SAOUHSC_01039 (Lipoprotein) in Staphylococcus aureus

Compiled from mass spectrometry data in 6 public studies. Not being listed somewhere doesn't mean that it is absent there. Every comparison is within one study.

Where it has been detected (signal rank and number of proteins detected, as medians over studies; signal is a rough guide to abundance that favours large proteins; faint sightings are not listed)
cultured cells: #490 of 1500 (6 studies, 220 to 840)

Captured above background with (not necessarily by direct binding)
activity-based probe pull-downs from Staphylococcus aureus cells; ABP2 probe (2 uM) vs DMSO: 2.1x (n=3)
activity-based probe pull-downs from Staphylococcus aureus cells; ABP4 probe (5 uM) vs DMSO: 2.1x (n=3)